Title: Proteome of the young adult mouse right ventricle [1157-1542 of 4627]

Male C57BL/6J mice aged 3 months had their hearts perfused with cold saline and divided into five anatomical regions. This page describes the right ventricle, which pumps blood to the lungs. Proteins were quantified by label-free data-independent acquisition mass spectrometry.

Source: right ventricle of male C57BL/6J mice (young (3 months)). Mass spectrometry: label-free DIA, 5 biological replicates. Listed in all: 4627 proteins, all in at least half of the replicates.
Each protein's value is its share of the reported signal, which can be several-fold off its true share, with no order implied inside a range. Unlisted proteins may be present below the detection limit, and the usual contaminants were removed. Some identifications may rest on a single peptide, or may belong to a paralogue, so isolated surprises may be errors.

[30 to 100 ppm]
Gene name	Protein name
Aamdc	Mth938 domain-containing protein
Abhd14b	Putative protein-lysine deacylase ABHD14B
Aco1	Cytoplasmic aconitate hydratase
Acsf3	Malonate--CoA ligase ACSF3, mitochondrial
Agk	Acylglycerol kinase, mitochondrial
Ago2	Protein argonaute-2
Akr1a1	Aldo-keto reductase family 1 member A1
Akr1e2	1,5-anhydro-D-fructose reductase
Akt2	RAC-beta serine/threonine-protein kinase
Aldh1b1	Aldehyde dehydrogenase X, mitochondrial
Aldob	Fructose-bisphosphate aldolase B
Anxa1	Annexin A1
Aoc3	Amine oxidase [copper-containing] 3
Ap2a2	AP-2 complex subunit alpha-2
Apeh	Acylamino-acid-releasing enzyme
Appl1	DCC-interacting protein 13-alpha
Aprt	Adenine phosphoribosyltransferase
Arcn1	Coatomer subunit delta
Armc1	Armadillo repeat-containing protein 1
Aspn	Asporin
Atp6v0d1	V-type proton ATPase subunit d 1
Atp6v1e1	V-type proton ATPase subunit E 1
Bcap31	B-cell receptor-associated protein 31
Blvra	Biliverdin reductase A
Btf3l4	Transcription factor BTF3 homolog 4
Calm1/Calm2/Calm3	Calmodulin-1
Camk2g	Calcium/calmodulin-dependent protein kinase type II subunit gamma
Cap1	Adenylyl cyclase-associated protein 1
Capn1	Calpain-1 catalytic subunit
Cd300lg	CMRF35-like molecule 9
Cdipt	CDP-diacylglycerol--inositol 3-phosphatidyltransferase
Clint1	Clathrin interactor 1
Clip1	CAP-Gly domain-containing linker protein 1
Clpb	Mitochondrial disaggregase
Clptm1	Putative lipid scramblase CLPTM1
Cmpk2	UMP-CMP kinase 2, mitochondrial
Cnn3	Calponin-3
Col4a1	Collagen alpha-1(IV) chain
Comtd1	Catechol O-methyltransferase domain-containing protein 1
Cops2	COP9 signalosome complex subunit 2
Cops3	COP9 signalosome complex subunit 3
Cp	Ceruloplasmin
Crip2	Cysteine-rich protein 2
Crkl	Crk-like protein
Cryz	Quinone oxidoreductase
Csnk2a1	Casein kinase II subunit alpha
Csrp1	Cysteine and glycine-rich protein 1
Ctbp1	C-terminal-binding protein 1
Cul5	Cullin-5
Cyb5r1	NADH-cytochrome b5 reductase 1
Cyth1	Cytohesin-1
Dctn1	Dynactin subunit 1
Dctn3	Dynactin subunit 3
Denr	Density-regulated protein
Dhrs7c	Dehydrogenase/reductase SDR family member 7C
Dhx9	ATP-dependent RNA helicase A
Dlg1	Disks large homolog 1
Dusp3	Dual specificity protein phosphatase 3
Dync1li1	Cytoplasmic dynein 1 light intermediate chain 1
Efhd2	EF-hand domain-containing protein D2
Eif3b	Eukaryotic translation initiation factor 3 subunit B
Eif3d	Eukaryotic translation initiation factor 3 subunit D
Eif3g	Eukaryotic translation initiation factor 3 subunit G
Eif3h	Eukaryotic translation initiation factor 3 subunit H
Eif3j1/Eif3j2	Eukaryotic translation initiation factor 3 subunit J-A
Eif3l	Eukaryotic translation initiation factor 3 subunit L
Eloc	Elongin-C
Eprs1	Bifunctional glutamate/proline--tRNA ligase
Erp44	Endoplasmic reticulum resident protein 44
Farsb	Phenylalanine--tRNA ligase beta subunit
Fblim1	Filamin-binding LIM protein 1
Fbln5	Fibulin-5
Fgg	Fibrinogen gamma chain
Fis1	Mitochondrial fission 1 protein
Fsd2	Fibronectin type III and SPRY domain-containing protein 2
Fubp1	Far upstream element-binding protein 1
Galk1	Galactokinase
Gimap4	GTPase IMAP family member 4
Glg1	Golgi apparatus protein 1
Gtf3c6	General transcription factor 3C polypeptide 6
Guk1	Guanylate kinase
H2bc7/H2bc14/H2bc3/…	Histone H2B type 1-F/J/L
Hars1	Histidine--tRNA ligase, cytoplasmic
Hdac2	Histone deacetylase 2
Hdgf	Hepatoma-derived growth factor
Hdhd5	Haloacid dehalogenase-like hydrolase domain-containing 5
Hint3	Adenosine 5'-monophosphoramidase HINT3
Hmgb1	High mobility group protein B1
Hnrnpab	Heterogeneous nuclear ribonucleoprotein A/B
Hnrnpc	Heterogeneous nuclear ribonucleoproteins C1/C2
Hnrnph1	Heterogeneous nuclear ribonucleoprotein H
Hrg	Histidine-rich glycoprotein
Hspbp1	Hsp70-binding protein 1
Hyou1	Hypoxia up-regulated protein 1
Icam2	Intercellular adhesion molecule 2
Ighm	Immunoglobulin heavy constant mu
Iigp1	Interferon-inducible GTPase 1
Ilf2	Interleukin enhancer-binding factor 2
Impa2	Inositol monophosphatase 2
Inmt	Indolethylamine N-methyltransferase
Ipo5	Importin-5
Ipo7	Importin-7
Irgm1	Immunity-related GTPase family M protein 1
Iscu	Iron-sulfur cluster assembly enzyme ISCU
Ivns1abp	Influenza virus NS1A-binding protein homolog
Kank2	KN motif and ankyrin repeat domain-containing protein 2
Khdrbs1	KH domain-containing, RNA-binding, signal transduction-associated protein 1
Khsrp	Far upstream element-binding protein 2
Ktn1	Kinectin
Lamtor3	Ragulator complex protein LAMTOR3
Lancl1	Glutathione S-transferase LANCL1
Lars1	Leucine--tRNA ligase, cytoplasmic
Lcp1	Plastin-2
Ldhd	Probable D-lactate dehydrogenase, mitochondrial
Lin7c	Protein lin-7 homolog C
Lpcat3	Lysophospholipid acyltransferase 5
Lrrc47	Leucine-rich repeat-containing protein 47
Luc7l2	Putative RNA-binding protein Luc7-like 2
Lyrm9	LYR motif-containing protein 9
Maip1	m-AAA protease-interacting protein 1, mitochondrial
Map4	Microtubule-associated protein 4
Mapk1	Mitogen-activated protein kinase 1
Mapk12	Mitogen-activated protein kinase 12
Mapk14	Mitogen-activated protein kinase 14
Mapre1	Microtubule-associated protein RP/EB family member 1
Mars2	Methionine--tRNA ligase, mitochondrial
Matr3	Matrin-3
Mcts1	Malignant T-cell-amplified sequence 1
Mecr	Enoyl-[acyl-carrier-protein] reductase, mitochondrial
Mpv17	Mitochondrial inner membrane protein Mpv17
Mrpl10	Large ribosomal subunit protein uL10m
Mrpl11	Large ribosomal subunit protein uL11m
Mrpl15	Large ribosomal subunit protein uL15m
Mrpl17	Large ribosomal subunit protein bL17m
Mrpl2	Large ribosomal subunit protein uL2m
Mrpl38	Large ribosomal subunit protein mL38
Mrpl39	Large ribosomal subunit protein mL39
Mrpl4	Large ribosomal subunit protein uL4m
Mrpl40	Large ribosomal subunit protein mL40
Mrpl50	Large ribosomal subunit protein mL50
Mrps2	Small ribosomal subunit protein uS2m
Mrps22	Small ribosomal subunit protein mS22
Mrps27	Small ribosomal subunit protein mS27
Mrps28	Small ribosomal subunit protein bS1m
Mrps33	Small ribosomal subunit protein mS33
Mrps5	Small ribosomal subunit protein uS5m
Mrps9	Small ribosomal subunit protein uS9m
Mtdh	Protein LYRIC
Mterf2	Transcription termination factor 2, mitochondrial
Mtnd5	NADH-ubiquinone oxidoreductase chain 5
Mug1	Murinoglobulin-1
Mvp	Major vault protein
Myh7	Myosin-7
Myl1	Myosin light chain 1/3, skeletal muscle isoform
Mypn	Myopalladin
Myzap	Myocardial zonula adherens protein
Nadk2	NAD kinase 2, mitochondrial
Nae1	NEDD8-activating enzyme E1 regulatory subunit
Napa	Alpha-soluble NSF attachment protein
Nars1	Asparagine--tRNA ligase, cytoplasmic
Ncln	BOS complex subunit NCLN
Ndufaf1	Complex I intermediate-associated protein 30, mitochondrial
Ndufaf5	Arginine-hydroxylase NDUFAF5, mitochondrial
Nedd4	E3 ubiquitin-protein ligase NEDD4
Nfib	Nuclear factor 1 B-type
Nlrx1	NLR family member X1
Nol3	Nucleolar protein 3
Npm1	Nucleophosmin
Nsf	Vesicle-fusing ATPase
Nucb1	Nucleobindin-1
Nudc	Nuclear migration protein nudC
Nudt2	Bis(5'-nucleosyl)-tetraphosphatase [asymmetrical]
Nudt4	Diphosphoinositol polyphosphate phosphohydrolase 2
Nudt6	Nucleoside diphosphate-linked moiety X motif 6
Nudt7	Peroxisomal coenzyme A diphosphatase NUDT7
Nup155	Nuclear pore complex protein Nup155
Ogn	Mimecan
Oplah	5-oxoprolinase
Osbpl1a	Oxysterol-binding protein-related protein 1
Oxnad1	Oxidoreductase NAD-binding domain-containing protein 1
Oxsr1	Serine/threonine-protein kinase OSR1
Pabpc1	Polyadenylate-binding protein 1
Pam16	Mitochondrial import inner membrane translocase subunit TIM16
Pcbd2	Pterin-4-alpha-carbinolamine dehydratase 2
Pcyt1a	Choline-phosphate cytidylyltransferase A
Pdp1	[Pyruvate dehydrogenase [acetyl-transferring]]-phosphatase 1, mitochondrial
Pea15	Astrocytic phosphoprotein PEA-15
Pepd	Xaa-Pro dipeptidase
Pfdn1	Prefoldin subunit 1
Pfkp	ATP-dependent 6-phosphofructokinase, platelet type
Pgrmc2	Membrane-associated progesterone receptor component 2
Pitpnb	Phosphatidylinositol transfer protein beta isoform
Plaa	Phospholipase A-2-activating protein
Plg	Plasminogen
Plpp3	Phospholipid phosphatase 3
Pls3	Plastin-3
Pnpla8	Calcium-independent phospholipase A2-gamma
Pnpt1	Polyribonucleotide nucleotidyltransferase 1, mitochondrial
Poldip2	Polymerase delta-interacting protein 2
Ppa1	Inorganic pyrophosphatase
Ppcs	Phosphopantothenate--cysteine ligase
Ppil1	Peptidyl-prolyl cis-trans isomerase-like 1
Ppme1	Protein phosphatase methylesterase 1
Ppp2r5a	Serine/threonine-protein phosphatase 2A 56 kDa regulatory subunit alpha isoform
Prkag1	5'-AMP-activated protein kinase subunit gamma-1
Prpf19	Pre-mRNA-processing factor 19
Prps1	Ribose-phosphate pyrophosphokinase 1
Psap	Prosaposin
Psmc3	26S proteasome regulatory subunit 6A
Psmd4	26S proteasome non-ATPase regulatory subunit 4
Pxmp2	Peroxisomal membrane protein 2
Q8WUR0	Protein C19orf12 homolog
Qki	KH domain-containing RNA-binding protein QKI
Rad23a	UV excision repair protein RAD23 homolog A
Rad23b	UV excision repair protein RAD23 homolog B
Ranbp1	Ran-specific GTPase-activating protein
Rbp1	Retinol-binding protein 1
Reep5	Receptor expression-enhancing protein 5
Rhot2	Mitochondrial Rho GTPase 2
Rpl28	Large ribosomal subunit protein eL28
Rpl37a	Large ribosomal subunit protein eL43
Rpn2	Dolichyl-diphosphooligosaccharide--protein glycosyltransferase subunit 2
Rps10	Small ribosomal subunit protein eS10
Rps11	Small ribosomal subunit protein uS17
Rps15a	Small ribosomal subunit protein uS8
Rps3a	Small ribosomal subunit protein eS1
Rras2	Ras-related protein R-Ras2
Rrbp1	Ribosome-binding protein 1
Rtn3	Reticulon-3
Scarb2	Lysosome membrane protein 2
Scrn3	Secernin-3
Sec11a	Signal peptidase complex catalytic subunit SEC11A
Sec31a	Protein transport protein Sec31A
Septin11	Septin-11
Septin7	Septin-7
Septin8	Septin-8
Set	Protein SET
Sgta	Small glutamine-rich tetratricopeptide repeat-containing protein alpha
Sh3bgrl	Adapter Sh3bgrl
Sh3bgrl3	SH3 domain-binding glutamic acid-rich-like protein 3
Slc25a34	Solute carrier family 25 member 34
Slc25a51	Mitochondrial nicotinamide adenine dinucleotide transporter SLC25A51
Snx2	Sorting nexin-2
Spag9	C-Jun-amino-terminal kinase-interacting protein 4
Spta1	Spectrin alpha chain, erythrocytic 1
Steap3	Metalloreductase STEAP3
Stom	Stomatin
Strap	Serine-threonine kinase receptor-associated protein
Stx4	Syntaxin-4
Supv3l1	ATP-dependent RNA helicase SUPV3L1, mitochondrial
Svil	Supervillin
Syne1	Nesprin-1
Synpo2	Synaptopodin-2
Tardbp	TAR DNA-binding protein 43
Tars2	Threonine--tRNA ligase, mitochondrial
Tfrc	Transferrin receptor protein 1
Tgfbi	Transforming growth factor-beta-induced protein ig-h3
Them4	Acyl-coenzyme A thioesterase THEM4
Timm29	Mitochondrial import inner membrane translocase subunit Tim29
Tinagl1	Tubulointerstitial nephritis antigen-like
Tm9sf2	Transmembrane 9 superfamily member 2
Tmed4	Transmembrane emp24 domain-containing protein 4
Tmem11	Transmembrane protein 11, mitochondrial
Tmem38a	Trimeric intracellular cation channel type A
Tmem43	Transmembrane protein 43
Tmx4	Thioredoxin-related transmembrane protein 4
Tollip	Toll-interacting protein
Tom1	Target of Myb1 membrane trafficking protein
Tom1l2	TOM1-like protein 2
Tomm22	Mitochondrial import receptor subunit TOM22 homolog
Tomm5	Mitochondrial import receptor subunit TOM5 homolog
Tpp2	Tripeptidyl-peptidase 2
Trim54	Tripartite motif-containing protein 54
Tsg101	Tumor susceptibility gene 101 protein
Txndc12	Thioredoxin domain-containing protein 12
Txnrd2	Thioredoxin reductase 2, mitochondrial
U2af1	Splicing factor U2AF 35 kDa subunit
Uba3	NEDD8-activating enzyme E1 catalytic subunit
Ube2k	Ubiquitin-conjugating enzyme E2 K
Ube3a	Ubiquitin-protein ligase E3A
Uchl1	Ubiquitin carboxyl-terminal hydrolase isozyme L1
Ucp3	Putative mitochondrial transporter UCP3
Ufd1	Ubiquitin recognition factor in ER-associated degradation protein 1
Uqcc5	Ubiquinol-cytochrome c reductase complex assembly factor 5
Uso1	General vesicular transport factor p115
Usp9x	Ubiquitin carboxyl-terminal hydrolase 9X
Vars1	Valine--tRNA ligase
Vat1	Synaptic vesicle membrane protein VAT-1 homolog
Vbp1	Prefoldin subunit 3
Vps25	Vacuolar protein-sorting-associated protein 25
Vps36	Vacuolar protein-sorting-associated protein 36
Vps4a	Vacuolar protein sorting-associated protein 4A
Xirp1	Xin actin-binding repeat-containing protein 1

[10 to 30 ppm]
Gene	Name
Abcc9	ATP-binding cassette sub-family C member 9
Abcf1	ATP-binding cassette sub-family F member 1
Agpat2	1-acyl-sn-glycerol-3-phosphate acyltransferase beta
Aldh7a1	Alpha-aminoadipic semialdehyde dehydrogenase
Arf6	ADP-ribosylation factor 6
Atp4a	Potassium-transporting ATPase alpha chain 1
Atp6v0a1	V-type proton ATPase 116 kDa subunit a 1
Atp6v1a	V-type proton ATPase catalytic subunit A
Bola1	BolA-like protein 1
Ccdc51	Mitochondrial potassium channel
Cdnf	Cerebral dopamine neurotrophic factor
Clic5	Chloride intracellular channel protein 5
Cmc1	COX assembly mitochondrial protein homolog
Cops6	COP9 signalosome complex subunit 6
Cpped1	Serine/threonine-protein phosphatase CPPED1
Csnk1a1	Casein kinase I isoform alpha
Cst3	Cystatin-C
Ctsc	Dipeptidyl peptidase 1
Cutc	Copper homeostasis protein cutC homolog
Cyct	Cytochrome c, testis-specific
Dag1	Dystroglycan 1
Ddx19a	ATP-dependent RNA helicase DDX19A
Dek	Protein DEK
Dnajc30	DnaJ homolog subfamily C member 30, mitochondrial
Eif1	Eukaryotic translation initiation factor 1
Eif2a	Eukaryotic translation initiation factor 2A
Eif2s2	Eukaryotic translation initiation factor 2 subunit 2
Emd	Emerin
Erh	Enhancer of rudimentary homolog
F11r	Junctional adhesion molecule A
Fars2	Phenylalanine--tRNA ligase, mitochondrial
Fhod3	FH1/FH2 domain-containing protein 3
G3bp1	Ras GTPase-activating protein-binding protein 1
Gfer	FAD-linked sulfhydryl oxidase ALR
Gsk3b	Glycogen synthase kinase-3 beta
Gspt1	Eukaryotic peptide chain release factor GTP-binding subunit ERF3A
Gss	Glutathione synthetase
Hagh	Hydroxyacylglutathione hydrolase, mitochondrial
Herc4	Probable E3 ubiquitin-protein ligase HERC4
Hspa1b	Heat shock 70 kDa protein 1B
Hspa4l	Heat shock 70 kDa protein 4L
Inpp5a	Inositol polyphosphate-5-phosphatase A
Iqca1	Dynein regulatory complex protein 11
Kgd4	Alpha-ketoglutarate dehydrogenase component 4
Ldah	Lipid droplet-associated hydrolase
Lrrc10	Leucine-rich repeat-containing protein 10
Manf	Mesencephalic astrocyte-derived neurotrophic factor
Maoa	Amine oxidase [flavin-containing] A
Mcat	Malonyl-CoA-acyl carrier protein transacylase, mitochondrial
Mcpt4	Mast cell protease 4
Mrpl13	Large ribosomal subunit protein uL13m
Mrpl16	Large ribosomal subunit protein uL16m
Mrpl19	Large ribosomal subunit protein bL19m
Mrpl43	Large ribosomal subunit protein mL43
Mrpl45	Large ribosomal subunit protein mL45
Mrps17	Small ribosomal subunit protein uS17m
Mthfd1	C-1-tetrahydrofolate synthase, cytoplasmic
Nagk	N-acetyl-D-glucosamine kinase
Nid2	Nidogen-2
Nnt	NAD(P) transhydrogenase, mitochondrial
Npepl1	Probable aminopeptidase NPEPL1
Nrap	Nebulin-related-anchoring protein
Osbp	Oxysterol-binding protein 1
Pank4	4'-phosphopantetheine phosphatase
Pitpna	Phosphatidylinositol transfer protein alpha isoform
Psmd9	26S proteasome non-ATPase regulatory subunit 9
Ptpa	Serine/threonine-protein phosphatase 2A activator
Rab37	Ras-related protein Rab-37
Rabggtb	Geranylgeranyl transferase type-2 subunit beta
Rdh13	Retinol dehydrogenase 13
Rpl31	Large ribosomal subunit protein eL31
Rplp2	Large ribosomal subunit protein P2
RTRAF	RNA transcription, translation and transport factor protein
Ruvbl2	RuvB-like 2
Safb	Scaffold attachment factor B1
Sbk2	Serine/threonine-protein kinase SBK2
Sh3glb1	Endophilin-B1
Slc35f6	Solute carrier family 35 member F6
Slc4a1	Band 3 anion transport protein
Snu13	NHP2-like protein 1
Snx3	Sorting nexin-3
Sun2	SUN domain-containing protein 2
Tacc1	Transforming acidic coiled-coil-containing protein 1
Tecr	Very-long-chain enoyl-CoA reductase
Tmed1	Transmembrane emp24 domain-containing protein 1
Trappc3	Trafficking protein particle complex subunit 3
Trip10	Cdc42-interacting protein 4
Trnt1	CCA tRNA nucleotidyltransferase 1, mitochondrial
U2af2	Splicing factor U2AF 65 kDa subunit
Ube2i	SUMO-conjugating enzyme UBC9
Ubl4a	Ubiquitin-like protein 4A
Vps29	Vacuolar protein sorting-associated protein 29
Xpnpep3	Xaa-Pro aminopeptidase 3